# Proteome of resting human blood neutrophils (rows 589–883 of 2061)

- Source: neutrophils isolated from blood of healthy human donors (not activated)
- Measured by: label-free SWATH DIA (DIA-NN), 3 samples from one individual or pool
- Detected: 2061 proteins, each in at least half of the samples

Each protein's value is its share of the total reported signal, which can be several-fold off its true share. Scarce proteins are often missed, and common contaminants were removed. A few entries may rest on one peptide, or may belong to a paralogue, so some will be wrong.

Hemoglobin subunit beta (HBB): 77 ppm; Ras-related protein Rab-5C (RAB5C): 77 ppm; U6 snRNA-associated Sm-like protein LSm7 (LSM7): 76 ppm; Ubiquitin carboxyl-terminal hydrolase 14 (USP14): 76 ppm; Twinfilin-1 (TWF1/TWF2): 76 ppm; Calpastatin (CAST): 76 ppm; Ubiquitin-conjugating enzyme E2 N (UBE2N): 76 ppm; Endoplasmin (HSP90B1): 76 ppm; TATA-binding protein-associated factor 2N (TAF15): 75 ppm; Voltage-gated hydrogen channel 1 (HVCN1): 75 ppm.
Ras suppressor protein 1 (RSU1): 75 ppm; L-xylulose reductase (DCXR): 75 ppm; Clathrin light chain A (CLTA): 75 ppm; Sorting nexin-27 (SNX27): 75 ppm; Twinfilin-2 (TWF2): 75 ppm; Acetyl-CoA acetyltransferase, cytosolic (ACAT2): 75 ppm; Protein transport protein Sec31A (SEC31A): 74 ppm; Cytochrome P450 4F8 (CYP4F8/CYP4F3): 74 ppm; CCA tRNA nucleotidyltransferase 1, mitochondrial (TRNT1): 74 ppm; Ras-related protein Rab-14 (RAB14): 74 ppm.
ADP-ribosylation factor 5 (ARF5): 74 ppm; HLA class I histocompatibility antigen, C alpha chain (HLA-C): 74 ppm; RNA-binding protein Raly (RALY): 73 ppm; Protein kinase C delta type (PRKCD): 73 ppm; Dolichyl-diphosphooligosaccharide--protein glycosyltransferase subunit 2 (RPN2): 73 ppm; Adipose-secreted signaling protein (ADISSP): 72 ppm; Cleavage and polyadenylation specificity factor subunit 5 (NUDT21): 71 ppm; Ras-related protein Rab-24 (RAB24): 71 ppm; DNA damage-binding protein 1 (DDB1): 71 ppm; Protein diaphanous homolog 1 (DIAPH1): 71 ppm.
AMP deaminase 3 (AMPD3): 71 ppm; RAS protein activator like-3 (RASAL3): 71 ppm; C-type lectin domain family 12 member A (CLEC12A): 71 ppm; Small ribosomal subunit protein eS6 (RPS6): 71 ppm; Pre-mRNA-processing factor 19 (PRPF19): 71 ppm; Serine/arginine-rich splicing factor 3 (SRSF3): 70 ppm; Prolyl endopeptidase (PREP): 70 ppm; Phospholipid hydroperoxide glutathione peroxidase GPX4 (GPX4): 70 ppm; Gamma-parvin (PARVG): 70 ppm; NHP2-like protein 1 (SNU13): 70 ppm.
ADP-dependent glucokinase (ADPGK): 70 ppm; Leucine-rich repeat flightless-interacting protein 1 (LRRFIP1): 70 ppm; Glycerol-3-phosphate dehydrogenase, mitochondrial (GPD2): 69 ppm; Protein RCC2 (RCC2): 69 ppm; Phosphatidylinositol 4,5-bisphosphate 5-phosphatase A (INPP5J): 69 ppm; Protein disulfide-isomerase A4 (PDIA4): 69 ppm; Peroxisomal acyl-coenzyme A oxidase 1 (ACOX1): 69 ppm; Serine/arginine-rich splicing factor 1 (SRSF1): 69 ppm; Thioredoxin-like protein 1 (TXNL1): 69 ppm; Large ribosomal subunit protein uL11 (RPL12): 69 ppm.
Calpain-1 catalytic subunit (CAPN1): 69 ppm; Serine/threonine-protein phosphatase 2A catalytic subunit alpha isoform (PPP2CA): 69 ppm; Isoamyl acetate-hydrolyzing esterase 1 homolog (IAH1): 69 ppm; Threonine--tRNA ligase 1, cytoplasmic (TARS1): 69 ppm; Sorting nexin-5 (SNX5): 68 ppm; Septin-9 (SEPTIN9): 68 ppm; Guanine nucleotide-binding protein G(I)/G(S)/G(T) subunit beta-2 (GNB2): 68 ppm; Nuclear receptor-binding factor 2 (NRBF2): 68 ppm; Protein kinase C theta type (PRKCQ/PRKCD): 68 ppm; Putative protein-lysine deacylase ABHD14B (ABHD14B): 68 ppm.
Syntaxin-binding protein 2 (STXBP2): 68 ppm; Omega-amidase NIT2 (NIT2): 68 ppm; Integrin alpha-X (ITGAX): 68 ppm; Lamin-B2 (LMNB2): 68 ppm; Heterogeneous nuclear ribonucleoprotein U-like protein 1 (HNRNPUL1): 67 ppm; Immunoglobulin superfamily member 2 (CD101): 67 ppm; Histone H2A.Z (H2AZ1/H2AZ2): 67 ppm; Sarcoplasmic/endoplasmic reticulum calcium ATPase 2 (ATP2A2/ATP2A3): 67 ppm; cAMP-dependent protein kinase type I-alpha regulatory subunit (PRKAR1A): 67 ppm; Gamma-glutamylcyclotransferase (GGCT): 67 ppm.
Starch-binding domain-containing protein 1 (STBD1): 67 ppm; Low affinity immunoglobulin gamma Fc region receptor II-a (FCGR2A): 66 ppm; LIM and senescent cell antigen-like-containing domain protein 1 (LIMS1): 66 ppm; Copine-3 (CPNE3/CPNE2): 66 ppm; T-complex protein 1 subunit delta (CCT4): 66 ppm; Amyloid beta A4 precursor protein-binding family B member 1-interacting protein (APBB1IP): 66 ppm; Tropomodulin-3 (TMOD3): 66 ppm; Protein-arginine deiminase type-4 (PADI4): 66 ppm; Protein SET (SET): 66 ppm; Voltage-gated monoatomic cation channel TMEM109 (TMEM109): 66 ppm, found in 2 of 3.
High mobility group protein B3 (HMGB3): 66 ppm; V-type proton ATPase subunit S1 (ATP6AP1): 66 ppm; Proliferation-associated protein 2G4 (PA2G4): 65 ppm; AP-1 complex subunit beta-1 (AP1B1): 65 ppm; ATP-dependent 6-phosphofructokinase, liver type (PFKL): 65 ppm; Arylsulfatase A (ARSA): 65 ppm; Nuclear speckle splicing regulatory protein 1 (NSRP1): 65 ppm; Ras-related C3 botulinum toxin substrate 1 (RAC1): 65 ppm; Leukocyte surface antigen CD53 (CD53): 65 ppm; Ubiquitin recognition factor in ER-associated degradation protein 1 (UFD1): 65 ppm.
Mitotic checkpoint protein BUB3 (BUB3): 65 ppm; Very long-chain specific acyl-CoA dehydrogenase, mitochondrial (ACADVL): 64 ppm; Endoplasmic reticulum resident protein 44 (ERP44): 64 ppm; AMP deaminase 2 (AMPD2): 64 ppm; Programmed cell death 6-interacting protein (PDCD6IP): 64 ppm; Leukocyte immunoglobulin-like receptor subfamily A member 1 (LILRA1/LILRA3/LILRB1): 64 ppm; Polypyrimidine tract-binding protein 1 (PTBP1): 64 ppm; Glutaminyl-peptide cyclotransferase (QPCT): 64 ppm; DDB1- and CUL4-associated factor 1 (DCAF1): 64 ppm; Cysteine and glycine-rich protein 1 (CSRP1): 64 ppm.
GDH/6PGL endoplasmic bifunctional protein (H6PD): 64 ppm; Cytochrome c oxidase subunit 6C (COX6C): 63 ppm; F-actin-capping protein subunit alpha-1 (CAPZA1): 63 ppm; Delta-aminolevulinic acid dehydratase (ALAD): 63 ppm; Alpha-adducin (ADD1): 63 ppm; rRNA 2'-O-methyltransferase fibrillarin (FBL): 63 ppm; Immunoglobulin heavy constant alpha 1 (IGHA1): 63 ppm; Malignant T-cell-amplified sequence 1 (MCTS1): 63 ppm; Plectin (PLEC): 63 ppm; Eukaryotic translation initiation factor 3 subunit E (EIF3E): 63 ppm.
Ragulator complex protein LAMTOR2 (LAMTOR2): 63 ppm; Single-stranded DNA-binding protein, mitochondrial (SSBP1): 63 ppm; Cytochrome c oxidase subunit 5A, mitochondrial (COX5A): 62 ppm; CUGBP Elav-like family member 2 (CELF2): 62 ppm; Beta-hexosaminidase subunit beta (HEXB): 62 ppm; G protein-coupled receptor kinase 3 (GRK3): 62 ppm, found in 2 of 3; BH3-interacting domain death agonist (BID): 62 ppm; Large ribosomal subunit protein eL8 (RPL7A): 62 ppm; Tyrosine-protein kinase SYK (SYK): 62 ppm; Docking protein 3 (DOK3): 62 ppm.
Mitochondrial adenyl nucleotide antiporter SLC25A24 (SLC25A24): 62 ppm; Beta-actin-like protein 2 (ACTBL2): 62 ppm; Synaptotagmin-like protein 1 (SYTL1): 62 ppm; Ubiquitin carboxyl-terminal hydrolase 5 (USP5): 61 ppm; Small ribosomal subunit protein eS21 (RPS21): 61 ppm; Hexokinase-3 (HK3): 61 ppm; Differentially expressed in FDCP 6 homolog (DEF6): 61 ppm; Dynactin subunit 2 (DCTN2): 60 ppm; Proteasome subunit beta type-7 (PSMB7): 60 ppm; Myristoylated alanine-rich C-kinase substrate (MARCKS): 60 ppm.
Transmembrane emp24 domain-containing protein 9 (TMED9): 60 ppm; Cytochrome c (CYCS): 60 ppm; Ubiquitin-like modifier-activating enzyme 6 (UBA6): 60 ppm; Ferritin light chain (FTL): 60 ppm; Copine-2 (CPNE2): 60 ppm; Xaa-Pro aminopeptidase 1 (XPNPEP1): 59 ppm; S-methyl-5'-thioadenosine phosphorylase (MTAP): 59 ppm; Density-regulated protein (DENR): 59 ppm; Protein mago nashi homolog (MAGOH/MAGOHB): 59 ppm; Signal peptidase complex subunit 3 (SPCS3): 59 ppm.
Protein flightless-1 homolog (FLII): 59 ppm; Far upstream element-binding protein 2 (KHSRP): 59 ppm; Delta(3,5)-Delta(2,4)-dienoyl-CoA isomerase, mitochondrial (ECH1): 59 ppm; Glutathione peroxidase 1 (GPX1): 59 ppm; Proteasome activator complex subunit 2 (PSME2): 59 ppm; U2 small nuclear ribonucleoprotein A' (SNRPA1): 59 ppm; Succinate dehydrogenase [ubiquinone] iron-sulfur subunit, mitochondrial (SDHB): 58 ppm; Guanine nucleotide-binding protein G(q) subunit alpha (GNAQ): 58 ppm; 1-phosphatidylinositol 4,5-bisphosphate phosphodiesterase gamma-2 (PLCG2): 58 ppm; Phosphatidylinositol 5-phosphate 4-kinase type-2 alpha (PIP4K2A): 58 ppm.
Serglycin (SRGN): 58 ppm; Gamma-interferon-inducible protein 16 (IFI16): 58 ppm; ATP-dependent 6-phosphofructokinase, muscle type (PFKM/PFKL/PFKP): 58 ppm; Chromobox protein homolog 3 (CBX3): 58 ppm; Sortilin-related receptor (SORL1): 58 ppm; Aspartate aminotransferase, cytoplasmic (GOT1): 57 ppm; Vacuolar protein sorting-associated protein VTA1 homolog (VTA1): 57 ppm; Cytochrome b-c1 complex subunit Rieske, mitochondrial (UQCRFS1): 57 ppm; Rho GTPase-activating protein 45 (ARHGAP45): 57 ppm; Galectin-1 (LGALS1): 57 ppm.
RNA-splicing ligase RtcB homolog (RTCB): 57 ppm; Integrin alpha-L (ITGAL): 57 ppm; Bifunctional phosphoribosylaminoimidazole carboxylase/phosphoribosylaminoimidazole succinocarboxamide synthetase (PAICS): 57 ppm; E3 ubiquitin-protein ligase UBR4 (UBR4): 57 ppm; C-type lectin domain family 5 member A (CLEC5A): 57 ppm; Rho GTPase-activating protein 9 (ARHGAP9): 57 ppm; Far upstream element-binding protein 1 (FUBP1): 57 ppm; Signal peptidase complex catalytic subunit SEC11A (SEC11A): 57 ppm; Proteasome subunit beta type-3 (PSMB3): 57 ppm; DnaJ homolog subfamily B member 11 (DNAJB11): 56 ppm.
Tyrosine-protein phosphatase non-receptor type 12 (PTPN12): 56 ppm; Splicing factor 3B subunit 3 (SF3B3): 56 ppm; DnaJ homolog subfamily A member 2 (DNAJA2): 56 ppm; [F-actin]-monooxygenase MICAL1 (MICAL1): 56 ppm; Proteasome subunit beta type-10 (PSMB10): 56 ppm; Serine/threonine-protein phosphatase 4 catalytic subunit (PPP4C/PPP2CB/PPP2CA): 55 ppm; DNA ligase 4 (LIG4): 55 ppm; Protein PAXX (PAXX): 55 ppm; Ubiquitin-fold modifier-conjugating enzyme 1 (UFC1): 55 ppm; PRA1 family protein 3 (ARL6IP5): 55 ppm.
MOB-like protein phocein (MOB4): 55 ppm; Ubiquitin thioesterase OTUB1 (OTUB1): 55 ppm; 26S proteasome non-ATPase regulatory subunit 9 (PSMD9): 55 ppm; Dual specificity mitogen-activated protein kinase kinase 3 (MAP2K3): 55 ppm; Polyadenylate-binding protein 2 (PABPN1): 55 ppm; Large ribosomal subunit protein eL15 (RPL15): 55 ppm; BolA-like protein 2 (BOLA2): 55 ppm; Cytochrome b5 type B (CYB5B): 55 ppm; Unconventional myosin-Ig (MYO1G): 55 ppm; Neprilysin (MME): 55 ppm.
Asparagine--tRNA ligase, cytoplasmic (NARS1): 55 ppm; Interleukin enhancer-binding factor 2 (ILF2): 55 ppm; Urokinase plasminogen activator surface receptor (PLAUR): 55 ppm; Gamma-adducin (ADD3): 54 ppm; Protein Hook homolog 3 (HOOK3): 54 ppm; RNA-binding protein 14 (RBM14): 54 ppm, found in 2 of 3; Signal peptide peptidase (HM13): 54 ppm; Ras-related protein Rab-5B (RAB5B): 54 ppm; T-complex protein 1 subunit theta (CCT8): 54 ppm; Protein THEMIS2 (THEMIS2): 54 ppm.
Protein kinase C and casein kinase substrate in neurons protein 2 (PACSIN2): 54 ppm; Eukaryotic translation initiation factor 2 subunit 1 (EIF2S1): 53 ppm; Trifunctional enzyme subunit beta, mitochondrial (HADHB): 53 ppm; Pro-cathepsin H (CTSH): 53 ppm; Ragulator complex protein LAMTOR5 (LAMTOR5): 53 ppm; Thioredoxin domain-containing protein 12 (TXNDC12): 53 ppm; Formin-binding protein 1 (FNBP1): 53 ppm; Ras-related protein Rab-35 (RAB35): 53 ppm; Heterogeneous nuclear ribonucleoprotein R (HNRNPR/SYNCRIP): 53 ppm; Rab GDP dissociation inhibitor alpha (GDI1/GDI2): 53 ppm.
Protein-L-isoaspartate(D-aspartate) O-methyltransferase (PCMT1): 53 ppm; RNA cytidine acetyltransferase (NAT10): 53 ppm, found in 2 of 3; Guanine nucleotide-binding protein G(s) subunit alpha isoforms short (GNAS): 52 ppm; Rab11 family-interacting protein 1 (RAB11FIP1): 52 ppm; Thymocyte nuclear protein 1 (THYN1): 52 ppm; Ribonuclease T2 (RNASET2): 52 ppm; SUN domain-containing protein 2 (SUN2): 52 ppm; Dihydrolipoyl dehydrogenase, mitochondrial (DLD): 52 ppm; Interleukin enhancer-binding factor 3 (ILF3): 52 ppm; Epoxide hydrolase 1 (EPHX1): 52 ppm.
Tumor protein D54 (TPD52L2): 52 ppm; C-1-tetrahydrofolate synthase, cytoplasmic (MTHFD1): 52 ppm; Jupiter microtubule associated homolog 1 (JPT1): 52 ppm; Carbonic anhydrase 2 (CA2): 52 ppm; Muscleblind-like protein 1 (MBNL1): 52 ppm, found in 2 of 3; Heme-binding protein 1 (HEBP1): 52 ppm; Tripeptidyl-peptidase 1 (TPP1): 51 ppm; Plastin-1 (PLS1): 51 ppm; Selenide, water dikinase 1 (SEPHS1): 51 ppm; Ras GTPase-activating-like protein IQGAP2 (IQGAP2): 51 ppm.
Replication protein A 14 kDa subunit (RPA3): 51 ppm; Coatomer subunit delta (ARCN1): 51 ppm; 26S proteasome regulatory subunit 4 (PSMC1): 51 ppm; Deaminated glutathione amidase (NIT1): 51 ppm; Rho guanine nucleotide exchange factor 2 (ARHGEF2): 51 ppm; Serine/threonine-protein kinase 10 (STK10): 51 ppm; Microsomal glutathione S-transferase 2 (MGST2): 51 ppm; Aldehyde dehydrogenase family 16 member A1 (ALDH16A1): 50 ppm; 4-trimethylaminobutyraldehyde dehydrogenase (ALDH9A1): 50 ppm; Serine/threonine-protein phosphatase 6 catalytic subunit (PPP6C): 50 ppm.
SH3 domain-containing kinase-binding protein 1 (SH3KBP1): 50 ppm; Cytokine receptor-like factor 3 (CRLF3): 50 ppm; ATP synthase F(1) complex subunit beta, mitochondrial (ATP5F1B): 50 ppm; Membrane cofactor protein (CD46): 50 ppm; Peroxiredoxin-1 (PRDX1): 50 ppm; Platelet endothelial cell adhesion molecule (PECAM1): 50 ppm; Calcium-binding protein 39 (CAB39): 50 ppm, found in 2 of 3; Serine/threonine-protein phosphatase 2A 56 kDa regulatory subunit alpha isoform (PPP2R5A): 50 ppm; Cation-independent mannose-6-phosphate receptor (IGF2R): 50 ppm; Nicastrin (NCSTN): 49 ppm.
Rho GTPase-activating protein 4 (ARHGAP4): 49 ppm; DCC-interacting protein 13-alpha (APPL1): 49 ppm; Latent-transforming growth factor beta-binding protein 1 (LTBP1): 49 ppm, found in 2 of 3; E3 ubiquitin-protein ligase TRIM21 (TRIM21): 49 ppm; Phosphofurin acidic cluster sorting protein 1 (PACS1): 49 ppm; GEM-interacting protein (GMIP): 49 ppm; Interleukin-18 (IL18): 49 ppm; Prohibitin 1 (PHB1): 49 ppm; Trifunctional purine biosynthetic protein adenosine-3 (GART): 48 ppm; Motile sperm domain-containing protein 2 (MOSPD2): 48 ppm.
NADH dehydrogenase [ubiquinone] flavoprotein 2, mitochondrial (NDUFV2): 48 ppm, found in 2 of 3; DNA-dependent protein kinase catalytic subunit (PRKDC): 48 ppm; Drebrin-like protein (DBNL): 48 ppm; Testin (TES): 48 ppm; NHL repeat-containing protein 2 (NHLRC2): 48 ppm; Large ribosomal subunit protein eL6 (RPL6): 48 ppm; Protein phosphatase 1 regulatory subunit 12A (PPP1R12A): 48 ppm; Large ribosomal subunit protein uL10 (RPLP0): 48 ppm; Methionine adenosyltransferase 2 subunit beta (MAT2B): 48 ppm; BUB3-interacting and GLEBS motif-containing protein ZNF207 (ZNF207): 48 ppm.
Cullin-associated NEDD8-dissociated protein 1 (CAND1): 48 ppm; Protein NipSnap homolog 3A (NIPSNAP3A): 47 ppm; Perilipin-3 (PLIN3): 47 ppm; Eukaryotic initiation factor 4A-III (EIF4A3/EIF4A1/EIF4A2): 47 ppm; UDP-glucose:glycoprotein glucosyltransferase 1 (UGGT1): 47 ppm; Galactokinase (GALK1): 47 ppm; Signal peptidase complex subunit 2 (SPCS2): 47 ppm; Malectin (MLEC): 47 ppm; FYVE, RhoGEF and PH domain-containing protein 3 (FGD3): 47 ppm; Arf-GAP with Rho-GAP domain, ANK repeat and PH domain-containing protein 1 (ARAP1): 47 ppm.
Septin-2 (SEPTIN2): 47 ppm; Adenosine kinase (ADK): 47 ppm; Prohibitin-2 (PHB2): 47 ppm; Delta(14)-sterol reductase LBR (LBR): 47 ppm; Basigin (BSG): 47 ppm; Cytochrome b-c1 complex subunit 1, mitochondrial (UQCRC1): 47 ppm; Protein-tyrosine kinase 2-beta (PTK2B): 47 ppm; Platelet-activating factor acetylhydrolase IB subunit alpha1 (PAFAH1B3): 46 ppm; Ubiquitin-like modifier-activating enzyme ATG7 (ATG7): 46 ppm; V-type immunoglobulin domain-containing suppressor of T-cell activation (VSIR): 46 ppm.
Protein Niban 1 (NIBAN1): 46 ppm; 26S proteasome non-ATPase regulatory subunit 6 (PSMD6): 46 ppm; Structural maintenance of chromosomes flexible hinge domain-containing protein 1 (SMCHD1): 46 ppm; Myotrophin (MTPN): 46 ppm; Putative Ras-related protein Rab-1C (RAB1C/RAB1B): 46 ppm.